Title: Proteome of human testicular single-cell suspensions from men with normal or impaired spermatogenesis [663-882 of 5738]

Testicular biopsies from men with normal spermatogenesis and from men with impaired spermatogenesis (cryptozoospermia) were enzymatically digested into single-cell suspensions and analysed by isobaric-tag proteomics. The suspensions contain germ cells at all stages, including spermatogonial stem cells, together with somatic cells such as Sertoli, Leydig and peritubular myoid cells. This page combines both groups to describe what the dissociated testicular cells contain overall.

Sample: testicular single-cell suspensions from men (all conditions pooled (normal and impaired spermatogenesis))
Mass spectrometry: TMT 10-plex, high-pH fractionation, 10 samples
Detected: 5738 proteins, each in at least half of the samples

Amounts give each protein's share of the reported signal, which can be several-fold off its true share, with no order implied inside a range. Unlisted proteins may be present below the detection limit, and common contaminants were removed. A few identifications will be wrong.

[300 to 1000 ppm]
Symbol	Name
ABCF1	ATP-binding cassette sub-family F member 1
ABHD10	Palmitoyl-protein thioesterase ABHD10, mitochondrial
ABLIM1	Actin-binding LIM protein 1
ACADM	Medium-chain specific acyl-CoA dehydrogenase, mitochondrial
ACADS	Short-chain specific acyl-CoA dehydrogenase, mitochondrial
ACRBP	Acrosin-binding protein
ACSL1	Long-chain-fatty-acid--CoA ligase 1
ACTL6A	Actin-like protein 6A
ACTR1A	Alpha-centractin
ADSL	Adenylosuccinate lyase
AHSA1	Activator of 90 kDa heat shock protein ATPase homolog 1
AIMP1	Aminoacyl tRNA synthase complex-interacting multifunctional protein 1
AK1	Adenylate kinase isoenzyme 1
ALDH1B1	Aldehyde dehydrogenase X, mitochondrial
ALDH1L1	Cytosolic 10-formyltetrahydrofolate dehydrogenase
ALDH4A1	Delta-1-pyrroline-5-carboxylate dehydrogenase, mitochondrial
ALDOC	Fructose-bisphosphate aldolase C
AP3D1	AP-3 complex subunit delta-1
APEH	Acylamino-acid-releasing enzyme
ARFIP1	Arfaptin-1
ARHGEF7	Rho guanine nucleotide exchange factor 7
ARMC3	Armadillo repeat-containing protein 3
ASAH1	Acid ceramidase
ASRGL1	Isoaspartyl peptidase/L-asparaginase
ATXN2L	Ataxin-2-like protein
BUB1B	Mitotic checkpoint serine/threonine-protein kinase BUB1 beta
CAB39	Calcium-binding protein 39
CALB2	Calretinin
CAPG	Macrophage-capping protein
CAVIN2	Caveolae-associated protein 2
CBX1	Chromobox protein homolog 1
CCAR1	Cell division cycle and apoptosis regulator protein 1
CDKN2AIP	CDKN2A-interacting protein
CIAPIN1	Anamorsin
CLYBL	Citramalyl-CoA lyase, mitochondrial
CNN1	Calponin-1
COG2	Conserved oligomeric Golgi complex subunit 2
COPG2	Coatomer subunit gamma-2
COPS2	COP9 signalosome complex subunit 2
COPS3	COP9 signalosome complex subunit 3
CPD	Carboxypeptidase D
CPSF1	Cleavage and polyadenylation specificity factor subunit 1
CS	Citrate synthase, mitochondrial
CTNNB1	Catenin beta-1
CUL4A	Cullin-4A
CUL5	Cullin-5
DCAF1	DDB1- and CUL4-associated factor 1
DDX21	Nucleolar RNA helicase 2
DDX42	ATP-dependent RNA helicase DDX42
DDX43	Probable ATP-dependent RNA helicase DDX43
DLAT	Dihydrolipoyllysine-residue acetyltransferase component of pyruvate dehydrogenase complex, mitochondrial
DNAJA2	DnaJ homolog subfamily A member 2
DNM2	Dynamin-2
DPEP1	Dipeptidase 1
ECI2	Enoyl-CoA delta isomerase 2
EEF1B2	Elongation factor 1-beta
EFHD2	EF-hand domain-containing protein D2
EIF2A	Eukaryotic translation initiation factor 2A
EIF3E	Eukaryotic translation initiation factor 3 subunit E
EIF3H	Eukaryotic translation initiation factor 3 subunit H
EIF3L	Eukaryotic translation initiation factor 3 subunit L
EIF4B	Eukaryotic translation initiation factor 4B
EIF5A/EIF5AL1	Eukaryotic translation initiation factor 5A-1
ELAVL1	ELAV-like protein 1
ELOB	Elongin-B
EML4	Echinoderm microtubule-associated protein-like 4
EPS15L1	Epidermal growth factor receptor substrate 15-like 1
ERICH3	Glutamate-rich protein 3
ESYT1	Extended synaptotagmin-1
ETF1	Eukaryotic peptide chain release factor subunit 1
FABP3	Fatty acid-binding protein, heart
FAF2	FAS-associated factor 2
FEN1	Flap endonuclease 1
FERMT2	Fermitin family homolog 2
FIP1L1	Pre-mRNA 3'-end-processing factor FIP1
FKBP3	Peptidyl-prolyl cis-trans isomerase FKBP3
FKBP5	Peptidyl-prolyl cis-trans isomerase FKBP5
FSCN1	Fascin
GATD3	Glutamine amidotransferase-like class 1 domain-containing protein 3, mitochondrial
GFM1	Elongation factor G, mitochondrial
GLOD4	Glyoxalase domain-containing protein 4
GLRX3	Glutaredoxin-3
GNAI2/GNAI1	Guanine nucleotide-binding protein G(i) subunit alpha-2
GPD2	Glycerol-3-phosphate dehydrogenase, mitochondrial
GSTM1	Glutathione S-transferase Mu 1
GSTO1	Glutathione S-transferase omega-1
GYG1	Glycogenin-1
H1-5	Histone H1.5
H2BC13	Histone H2B type 1-L
HACL1	2-hydroxyacyl-CoA lyase 1
HDGFL3	Hepatoma-derived growth factor-related protein 3
HEATR1	HEAT repeat-containing protein 1
HGS	Hepatocyte growth factor-regulated tyrosine kinase substrate
HOOK1	Protein Hook homolog 1
HPRT1	Hypoxanthine-guanine phosphoribosyltransferase
HSD17B4	Peroxisomal multifunctional enzyme type 2
HSDL2	Hydroxysteroid dehydrogenase-like protein 2
HSPE1	10 kDa heat shock protein, mitochondrial
IDH3B	Isocitrate dehydrogenase [NAD] subunit beta, mitochondrial
IFT74	Intraflagellar transport protein 74 homolog
IQGAP2	Ras GTPase-activating-like protein IQGAP2
ITSN1	Intersectin-1
KIF3A	Kinesin-like protein KIF3A
LDHAL6B	L-lactate dehydrogenase A-like 6B
LMAN1	Protein ERGIC-53
LMAN2	Vesicular integral-membrane protein VIP36
LRPAP1	Alpha-2-macroglobulin receptor-associated protein
LRWD1	Leucine-rich repeat and WD repeat-containing protein 1
LYAR	Cell growth-regulating nucleolar protein
MAGOHB/MAGOH	Protein mago nashi homolog 2
MAPRE1	Microtubule-associated protein RP/EB family member 1
MCM4	DNA replication licensing factor MCM4
MCM5	DNA replication licensing factor MCM5
MRE11	Double-strand break repair protein MRE11
MYBBP1A	Myb-binding protein 1A
MYO18A	Unconventional myosin-XVIIIa
MYO9B	Unconventional myosin-IXb
NAE1	NEDD8-activating enzyme E1 regulatory subunit
NAPA	Alpha-soluble NSF attachment protein
NCKAP1	Nck-associated protein 1
NES	Nestin
NSUN2	RNA cytosine C(5)-methyltransferase NSUN2
NUDT21	Cleavage and polyadenylation specificity factor subunit 5
NUP188	Nucleoporin NUP188
NUP210	Nuclear pore membrane glycoprotein 210
OLA1	Obg-like ATPase 1
P4HA1	Prolyl 4-hydroxylase subunit alpha-1
PAK2	Serine/threonine-protein kinase PAK 2
PARK7	Parkinson disease protein 7
PCMT1	Protein-L-isoaspartate(D-aspartate) O-methyltransferase
PCNA	Proliferating cell nuclear antigen
PCNP	PEST proteolytic signal-containing nuclear protein
PDAP1	28 kDa heat- and acid-stable phosphoprotein
PGAM1	Phosphoglycerate mutase 1
PHB2	Prohibitin-2
PLCD1	1-phosphatidylinositol 4,5-bisphosphate phosphodiesterase delta-1
POR	NADPH--cytochrome P450 reductase
PPP1R7	Protein phosphatase 1 regulatory subunit 7
PPP2R2A	Serine/threonine-protein phosphatase 2A 55 kDa regulatory subunit B alpha isoform
PPP2R5D	Serine/threonine-protein phosphatase 2A 56 kDa regulatory subunit delta isoform
PPP3CC	Serine/threonine-protein phosphatase 2B catalytic subunit gamma isoform
PPP5C	Serine/threonine-protein phosphatase 5
PRDX2	Peroxiredoxin-2
PRDX5	Peroxiredoxin-5, mitochondrial
PREP	Prolyl endopeptidase
PRKAR2A	cAMP-dependent protein kinase type II-alpha regulatory subunit
PRMT5	Protein arginine N-methyltransferase 5
PRP4K	Serine/threonine-protein kinase PRP4 homolog
PSMA6	Proteasome subunit alpha type-6
PSMC1	26S proteasome regulatory subunit 4
PSMD4	26S proteasome non-ATPase regulatory subunit 4
PSME1	Proteasome activator complex subunit 1
PTBP1	Polypyrimidine tract-binding protein 1
PTBP2	Polypyrimidine tract-binding protein 2
PTPA	Serine/threonine-protein phosphatase 2A activator
QARS1	Glutamine--tRNA ligase
RAB18	Ras-related protein Rab-18
RAB5B	Ras-related protein Rab-5B
RAD23B	UV excision repair protein RAD23 homolog B
RANBP3	Ran-binding protein 3
RANGAP1	Ran GTPase-activating protein 1
RBM26	RNA-binding protein 26
RBM44	RNA-binding protein 44
RDX	Radixin
RIF1	Telomere-associated protein RIF1
ROCK1	Rho-associated protein kinase 1
RPL13	Large ribosomal subunit protein eL13
RPL3	Large ribosomal subunit protein uL3
RPL4	Large ribosomal subunit protein uL4
RPL6	Large ribosomal subunit protein eL6
RPS10/RPS10P5	Small ribosomal subunit protein eS10
RPS19	Small ribosomal subunit protein eS19
SARNP	SAP domain-containing ribonucleoprotein
SBNO1	Protein strawberry notch homolog 1
SEC22B	Vesicle-trafficking protein SEC22b
SEC23IP	SEC23-interacting protein
SEC63	Translocation protein SEC63 homolog
SERPINB9	Serpin B9
SLC25A13	Electrogenic aspartate/glutamate antiporter SLC25A13, mitochondrial
SLC3A2	Amino acid transporter heavy chain SLC3A2
SNRNP70	U1 small nuclear ribonucleoprotein 70 kDa
SNRPA	U1 small nuclear ribonucleoprotein A
SNX1	Sorting nexin-1
SOD2	Superoxide dismutase [Mn], mitochondrial
SORBS1	Sorbin and SH3 domain-containing protein 1
SPAG1	Sperm-associated antigen 1
SRPRA	Signal recognition particle receptor subunit alpha
SRSF3	Serine/arginine-rich splicing factor 3
STAG3	Cohesin subunit SA-3
STAT1	Signal transducer and activator of transcription 1-alpha/beta
STAU1	Double-stranded RNA-binding protein Staufen homolog 1
STRAP	Serine-threonine kinase receptor-associated protein
STT3A	Dolichyl-diphosphooligosaccharide--protein glycosyltransferase subunit STT3A
STXBP2	Syntaxin-binding protein 2
TAF15	TATA-binding protein-associated factor 2N
TES	Testin
TFG	Protein TFG
TFRC	Transferrin receptor protein 1
THUMPD3	tRNA (guanine(6)-N(2))-methyltransferase THUMP3
TMED2	Transmembrane emp24 domain-containing protein 2
TNKS1BP1	182 kDa tankyrase-1-binding protein
TOMM70	Mitochondrial import receptor subunit TOM70
TOP2B	DNA topoisomerase 2-beta
TPM1	Tropomyosin alpha-1 chain
TRIP13	Pachytene checkpoint protein 2 homolog
TTC12	Tetratricopeptide repeat protein 12
TTC21A	Tetratricopeptide repeat protein 21A
TXNDC5	Thioredoxin domain-containing protein 5
U2SURP	U2 snRNP-associated SURP motif-containing protein
UBAP2L	Ubiquitin-associated protein 2-like
UFD1	Ubiquitin recognition factor in ER-associated degradation protein 1
USP15	Ubiquitin carboxyl-terminal hydrolase 15
VCPIP1	Deubiquitinating protein VCPIP1
WDR11	WD repeat-containing protein 11
WNK1	Serine/threonine-protein kinase WNK1
XPO5	Exportin-5
XPO7	Exportin-7
YWHAQ	14-3-3 protein theta
ZFR	Zinc finger RNA-binding protein
ZW10	Centromere/kinetochore protein zw10 homolog